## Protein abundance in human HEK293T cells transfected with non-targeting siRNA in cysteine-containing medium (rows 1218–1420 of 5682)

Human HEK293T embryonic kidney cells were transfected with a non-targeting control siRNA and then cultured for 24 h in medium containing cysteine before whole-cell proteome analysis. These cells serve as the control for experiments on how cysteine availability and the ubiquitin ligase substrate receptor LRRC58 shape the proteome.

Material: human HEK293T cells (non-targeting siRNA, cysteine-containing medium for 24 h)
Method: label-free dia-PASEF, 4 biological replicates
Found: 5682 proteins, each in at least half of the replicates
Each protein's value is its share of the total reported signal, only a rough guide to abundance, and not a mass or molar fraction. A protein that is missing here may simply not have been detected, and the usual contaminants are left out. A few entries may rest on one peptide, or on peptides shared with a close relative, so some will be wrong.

| Gene name | Protein id | Protein name | Share (ppm) |
| --- | --- | --- | --- |
| IFT27 | Q9BW83 | Intraflagellar transport protein 27 homolog | 100 |
| PCNT | O95613 | Pericentrin | 100 |
| SNRNP200 | O75643 | U5 small nuclear ribonucleoprotein 200 kDa helicase | 100 |
| PSMA6 | P60900 | Proteasome subunit alpha type-6 | 100 |
| DHX38 | Q92620 | Pre-mRNA-splicing factor ATP-dependent RNA helicase PRP16 | 100 |
| UQCC2 | Q9BRT2 | Ubiquinol-cytochrome c reductase complex assembly factor 2 | 100 |
| BAG6 | P46379 | Large proline-rich protein BAG6 | 100 |
| ZC3H13 | Q5T200 | Zinc finger CCCH domain-containing protein 13 | 100 |
| MCM2 | P49736 | DNA replication licensing factor MCM2 | 100 |
| BYSL | Q13895 | Bystin | 100 |
| ARPIN | Q7Z6K5 | Arpin | 100 |
| PHIP | Q8WWQ0 | PH-interacting protein | 100 |
| TNPO1 | Q92973 | Transportin-1 | 100 |
| F11R | Q9Y624 | Junctional adhesion molecule A | 100 |
| ZFR | Q96KR1 | Zinc finger RNA-binding protein | 100 |
| CRK | P46108 | Adapter molecule crk | 99 |
| CLIC4 | Q9Y696 | Chloride intracellular channel protein 4 | 99 |
| ATP1B3 | P54709 | Sodium/potassium-transporting ATPase subunit beta-3 | 99 |
| PAIP2 | Q9BPZ3 | Polyadenylate-binding protein-interacting protein 2 | 99 |
| DARS1 | P14868 | Aspartate--tRNA ligase, cytoplasmic | 99 |
| PDLIM5 | Q96HC4 | PDZ and LIM domain protein 5 | 99 |
| CHCHD5 | Q9BSY4 | Coiled-coil-helix-coiled-coil-helix domain-containing protein 5 | 99 |
| CTSA | P10619 | Lysosomal protective protein | 99 |
| SHTN1 | A0MZ66 | Shootin-1 | 99 |
| PTPN11 | Q06124 | Tyrosine-protein phosphatase non-receptor type 11 | 99 |
| CTPS1 | P17812 | CTP synthase 1 | 99 |
| BAG4 | O95429 | BAG family molecular chaperone regulator 4 | 99 |
| USP14 | P54578 | Ubiquitin carboxyl-terminal hydrolase 14 | 98 |
| COIL | P38432 | Coilin | 98 |
| ANKRD17 | O75179 | Ankyrin repeat domain-containing protein 17 | 98 |
| EIF3L | Q9Y262 | Eukaryotic translation initiation factor 3 subunit L | 98 |
| POLD1 | P28340 | DNA polymerase delta catalytic subunit | 98 |
| PSMD11 | O00231 | 26S proteasome non-ATPase regulatory subunit 11 | 98 |
| EXOSC3 | Q9NQT5 | Exosome complex component RRP40 | 98 |
| IARS1 | P41252 | Isoleucine--tRNA ligase, cytoplasmic | 98 |
| SSNA1 | O43805 | Microtubule nucleation factor SSNA1 | 98 |
| CWC27 | Q6UX04 | Spliceosome-associated protein CWC27 homolog | 98 |
| SLK | Q9H2G2 | STE20-like serine/threonine-protein kinase | 98 |
| SUPT4H1 | P63272 | Transcription elongation factor SPT4 | 97 |
| TLE3 | Q04726 | Transducin-like enhancer protein 3 | 97 |
| PLRG1 | O43660 | Pleiotropic regulator 1 | 97 |
| RBBP6 | Q7Z6E9 | E3 ubiquitin-protein ligase RBBP6 | 97 |
| NSF | P46459 | Vesicle-fusing ATPase | 97 |
| PDLIM3 | Q53GG5 | PDZ and LIM domain protein 3 | 97 |
| RNF114 | Q9Y508 | E3 ubiquitin-protein ligase RNF114 | 97 |
| MYDGF | Q969H8 | Myeloid-derived growth factor | 97 |
| STX12 | Q86Y82 | Syntaxin-12 | 97 |
| SRP19 | P09132 | Signal recognition particle 19 kDa protein | 97 |
| GPHN | Q9NQX3 | Gephyrin | 97 |
| KLC1 | Q07866 | Kinesin light chain 1 | 96 |
| GNL3 | Q9BVP2 | Guanine nucleotide-binding protein-like 3 | 96 |
| HMGCS1 | Q01581 | Hydroxymethylglutaryl-CoA synthase, cytoplasmic | 96 |
| NOP14 | P78316 | Nucleolar protein 14 | 96 |
| CAP1 | Q01518 | Adenylyl cyclase-associated protein 1 | 96 |
| ARK2N | Q96B23 | Protein ARK2N | 96 |
| TOMM20 | Q15388 | Mitochondrial import receptor subunit TOM20 homolog | 96 |
| SGTB | Q96EQ0 | Small glutamine-rich tetratricopeptide repeat-containing protein beta | 96 |
| IRF2BP1 | Q8IU81 | Interferon regulatory factor 2-binding protein 1 | 96 |
| SEPTIN9 | Q9UHD8 | Septin-9 | 96 |
| CNPY3 | Q9BT09 | Protein canopy homolog 3 | 96 |
| EPB41 | P11171 | Protein 4.1 | 96 |
| MTA2 | O94776 | Metastasis-associated protein MTA2 | 96 |
| UBFD1 | O14562 | Ubiquitin domain-containing protein UBFD1 | 96 |
| CBR1 | P16152 | Carbonyl reductase [NADPH] 1 | 96 |
| CCDC9 | Q9Y3X0 | Coiled-coil domain-containing protein 9 | 96 |
| ZFAND6 | Q6FIF0 | AN1-type zinc finger protein 6 | 96 |
| OPTN | Q96CV9 | Optineurin | 95 |
| VAT1 | Q99536 | Synaptic vesicle membrane protein VAT-1 homolog | 95 |
| NUP214 | P35658 | Nuclear pore complex protein Nup214 | 95 |
| IPO7 | O95373 | Importin-7 | 95 |
| UBA6 | A0AVT1 | Ubiquitin-like modifier-activating enzyme 6 | 95 |
| ANAPC16 | Q96DE5 | Anaphase-promoting complex subunit 16 | 95 |
| URM1 | Q9BTM9 | Ubiquitin-related modifier 1 | 95 |
| PSMC2 | P35998 | 26S proteasome regulatory subunit 7 | 95 |
| WTAP | Q15007 | Pre-mRNA-splicing regulator WTAP | 95 |
| NDUFAF2 | Q8N183 | NADH dehydrogenase [ubiquinone] 1 alpha subcomplex assembly factor 2 | 95 |
| SCAF4 | O95104 | SR-related and CTD-associated factor 4 | 94 |
| RAC1 | P63000 | Ras-related C3 botulinum toxin substrate 1 | 94 |
| GAA | P10253 | Lysosomal alpha-glucosidase | 94 |
| MCM7 | P33993 | DNA replication licensing factor MCM7 | 94 |
| BIRC5 | O15392 | Baculoviral IAP repeat-containing protein 5 | 94 |
| ORC2 | Q13416 | Origin recognition complex subunit 2 | 94 |
| MIER1 | Q8N108 | Mesoderm induction early response protein 1 | 94 |
| CD99 | P14209 | CD99 antigen | 94 |
| PSMD2 | Q13200 | 26S proteasome non-ATPase regulatory subunit 2 | 94 |
| SPTBN1 | Q01082 | Spectrin beta chain, non-erythrocytic 1 | 93 |
| DPF2 | Q92785 | Zinc finger protein ubi-d4 | 93 |
| GPATCH11 | Q8N954 | G patch domain-containing protein 11 | 93 |
| LSM6 | P62312 | U6 snRNA-associated Sm-like protein LSm6 | 93 |
| EIF4E | P06730 | Eukaryotic translation initiation factor 4E | 93 |
| MED4 | Q9NPJ6 | Mediator of RNA polymerase II transcription subunit 4 | 93 |
| PIH1D1 | Q9NWS0 | PIH1 domain-containing protein 1 | 93 |
| KPNA3 | O00505 | Importin subunit alpha-4 | 93 |
| NUP107 | P57740 | Nuclear pore complex protein Nup107 | 93 |
| PPP1R11 | O60927 | E3 ubiquitin-protein ligase PPP1R11 | 92 |
| PNP | P00491 | Purine nucleoside phosphorylase | 92 |
| TSC22D1 | Q15714 | TSC22 domain family protein 1 | 92 |
| C2orf49 | Q9BVC5 | Ashwin | 92 |
| PPP6R3 | Q5H9R7 | Serine/threonine-protein phosphatase 6 regulatory subunit 3 | 92 |
| PMF1 | Q6P1K2 | Polyamine-modulated factor 1 | 92 |
| ISCU | Q9H1K1 | Iron-sulfur cluster assembly enzyme ISCU | 92 |
| CKMT1A | P12532 | Creatine kinase U-type, mitochondrial | 92 |
| EDC4 | Q6P2E9 | Enhancer of mRNA-decapping protein 4 | 92 |
| TSC22D3 | Q99576 | TSC22 domain family protein 3 | 92 |
| YLPM1 | P49750 | YLP motif-containing protein 1 | 92 |
| SMARCC2 | Q8TAQ2 | SWI/SNF complex subunit SMARCC2 | 91 |
| GATAD2B | Q8WXI9 | Transcriptional repressor p66-beta | 91 |
| ALDH16A1 | Q8IZ83 | Aldehyde dehydrogenase family 16 member A1 | 91 |
| PSMA2 | P25787 | Proteasome subunit alpha type-2 | 91 |
| C19orf25 | Q9UFG5 | UPF0449 protein C19orf25 | 91 |
| RDX | P35241 | Radixin | 91 |
| TBC1D4 | O60343 | TBC1 domain family member 4 | 91 |
| RPRD1A | Q96P16 | Regulation of nuclear pre-mRNA domain-containing protein 1A | 90 |
| GTF2I | P78347 | General transcription factor II-I | 90 |
| CDCA5 | Q96FF9 | Sororin | 90 |
| EIF4EBP2 | Q13542 | Eukaryotic translation initiation factor 4E-binding protein 2 | 90 |
| CHURC1 | Q8WUH1 | Protein Churchill | 90 |
| ZNF280C | Q8ND82 | Zinc finger protein 280C | 90 |
| PRPF6 | O94906 | Pre-mRNA-processing factor 6 | 90 |
| TOMM22 | Q9NS69 | Mitochondrial import receptor subunit TOM22 homolog | 90 |
| SEC31A | O94979 | Protein transport protein Sec31A | 90 |
| SLTM | Q9NWH9 | SAFB-like transcription modulator | 90 |
| SEC13 | P55735 | Protein SEC13 homolog | 90 |
| EIF3K | Q9UBQ5 | Eukaryotic translation initiation factor 3 subunit K | 90 |
| AMOT | Q4VCS5 | Angiomotin | 90 |
| ATP6V1B2 | P21281 | V-type proton ATPase subunit B, brain isoform | 90 |
| MED28 | Q9H204 | Mediator of RNA polymerase II transcription subunit 28 | 90 |
| TIPIN | Q9BVW5 | TIMELESS-interacting protein | 90 |
| PSMD7 | P51665 | 26S proteasome non-ATPase regulatory subunit 7 | 90 |
| RUVBL2 | Q9Y230 | RuvB-like 2 | 90 |
| GPKOW | Q92917 | G-patch domain and KOW motifs-containing protein | 89 |
| EIF3M | Q7L2H7 | Eukaryotic translation initiation factor 3 subunit M | 89 |
| IGBP1 | P78318 | Immunoglobulin-binding protein 1 | 89 |
| UBE2O | Q9C0C9 | (E3-independent) E2 ubiquitin-conjugating enzyme | 89 |
| MRPL49 | Q13405 | Large ribosomal subunit protein mL49 | 89 |
| ARFGAP1 | Q8N6T3 | ADP-ribosylation factor GTPase-activating protein 1 | 89 |
| SERPINH1 | P50454 | Serpin H1 | 89 |
| GM2A | P17900 | Ganglioside GM2 activator | 89 |
| NUDT11 | Q96G61 | Diphosphoinositol polyphosphate phosphohydrolase 3-beta | 89 |
| RAB11B | Q15907 | Ras-related protein Rab-11B | 89 |
| SPART | Q8N0X7 | Spartin | 89 |
| METTL3 | Q86U44 | N(6)-adenosine-methyltransferase catalytic subunit METTL3 | 89 |
| WNK1 | Q9H4A3 | Serine/threonine-protein kinase WNK1 | 89 |
| SLBP | Q14493 | Histone RNA hairpin-binding protein | 89 |
| FAM107B | Q9H098 | Protein FAM107B | 88 |
| PSMC4 | P43686 | 26S proteasome regulatory subunit 6B | 88 |
| ANXA6 | P08133 | Annexin A6 | 88 |
| CD59 | P13987 | CD59 glycoprotein | 88 |
| IDH1 | O75874 | Isocitrate dehydrogenase [NADP] cytoplasmic | 88 |
| GINS3 | Q9BRX5 | DNA replication complex GINS protein PSF3 | 88 |
| ADSS2 | P30520 | Adenylosuccinate synthetase isozyme 2 | 88 |
| ZNF768 | Q9H5H4 | Zinc finger protein 768 | 88 |
| GRIPAP1 | Q4V328 | GRIP1-associated protein 1 | 87 |
| URI1 | O94763 | Unconventional prefoldin RPB5 interactor 1 | 87 |
| DAP | P51397 | Death-associated protein 1 | 87 |
| YTHDF3 | Q7Z739 | YTH domain-containing family protein 3 | 87 |
| ACAT1 | P24752 | Acetyl-CoA acetyltransferase, mitochondrial | 87 |
| UBE2M | P61081 | NEDD8-conjugating enzyme Ubc12 | 87 |
| RFX1 | P22670 | MHC class II regulatory factor RFX1 | 87 |
| LGMN | Q99538 | Legumain | 87 |
| PIR | O00625 | Pirin | 86 |
| GINS4 | Q9BRT9 | DNA replication complex GINS protein SLD5 | 86 |
| ZNF143 | P52747 | Zinc finger protein 143 | 86 |
| MCM4 | P33991 | DNA replication licensing factor MCM4 | 86 |
| MT1X | P80297 | Metallothionein-1X | 86 |
| FAM50B | Q9Y247 | Protein FAM50B | 86 |
| UBE2K | P61086 | Ubiquitin-conjugating enzyme E2 K | 86 |
| ZNF24 | P17028 | Zinc finger protein 24 | 86 |
| RWDD4 | Q6NW29 | RWD domain-containing protein 4 | 86 |
| POLDIP3 | Q9BY77 | Polymerase delta-interacting protein 3 | 86 |
| ELOA | Q14241 | Elongin-A | 86 |
| MEAF6 | Q9HAF1 | Chromatin modification-related protein MEAF6 | 86 |
| NRF1 | Q16656 | Nuclear respiratory factor 1 | 85 |
| MAP7 | Q14244 | Ensconsin | 85 |
| DTYMK | P23919 | Thymidylate kinase | 85 |
| POLR2K | P53803 | DNA-directed RNA polymerases I, II, and III subunit RPABC4 | 85 |
| HMG20A | Q9NP66 | High mobility group protein 20A | 85 |
| HUWE1 | Q7Z6Z7 | E3 ubiquitin-protein ligase HUWE1 | 85 |
| GADD45GIP1 | Q8TAE8 | Large ribosomal subunit protein mL64 | 85 |
| PSAT1 | Q9Y617 | Phosphoserine aminotransferase | 85 |
| ABRACL | Q9P1F3 | Costars family protein ABRACL | 85 |
| CHAMP1 | Q96JM3 | Chromosome alignment-maintaining phosphoprotein 1 | 85 |
| ZWINT | O95229 | Outer kinetochore KNL1 complex subunit ZWINT | 85 |
| CCDC59 | Q9P031 | Thyroid transcription factor 1-associated protein 26 | 85 |
| SMARCC1 | Q92922 | SWI/SNF complex subunit SMARCC1 | 84 |
| CHCHD1 | Q96BP2 | Small ribosomal subunit protein mS37 | 84 |
| PITPNB | P48739 | Phosphatidylinositol transfer protein beta isoform | 84 |
| TAX1BP3 | O14907 | Tax1-binding protein 3 | 84 |
| PES1 | O00541 | Pescadillo homolog | 84 |
| PPP1CB | P62140 | Serine/threonine-protein phosphatase PP1-beta catalytic subunit | 84 |
| BIN1 | O00499 | Myc box-dependent-interacting protein 1 | 84 |
| POLR3G | O15318 | DNA-directed RNA polymerase III subunit RPC7 | 83 |
| RPL37A | P61513 | Large ribosomal subunit protein eL43 | 83 |
| RTCB | Q9Y3I0 | RNA-splicing ligase RtcB homolog | 83 |
| RRP12 | Q5JTH9 | RRP12-like protein | 83 |
| DDX1 | Q92499 | ATP-dependent RNA helicase DDX1 | 83 |
| BRK1 | Q8WUW1 | Protein BRICK1 | 83 |
| MBNL1 | Q9NR56 | Muscleblind-like protein 1 | 83 |
| MAGED2 | Q9UNF1 | Melanoma-associated antigen D2 | 83 |
| PRP4K | Q13523 | Serine/threonine-protein kinase PRP4 homolog | 83 |
| RING1 | Q06587 | E3 ubiquitin-protein ligase RING1 | 83 |
| C9orf40 | Q8IXQ3 | Uncharacterized protein C9orf40 | 83 |
| HAGH | Q16775 | Hydroxyacylglutathione hydrolase, mitochondrial | 83 |